**Danio rerio zgc:77938 – Alcohol dehydrogenase 6**

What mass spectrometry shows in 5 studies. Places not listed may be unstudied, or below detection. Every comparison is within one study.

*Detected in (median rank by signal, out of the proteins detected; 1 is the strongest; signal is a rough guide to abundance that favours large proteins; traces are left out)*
* larva	no. 1500 of 6000 (1 study)
* gastrointestinal tract	no. 880 of 1700 (1 study)
* liver	no. 1800 of 5200 (1 study)
* embryo	no. 3000 of 7700 (1 study)
* larval trunk	no. 3500 of 5700 (1 study)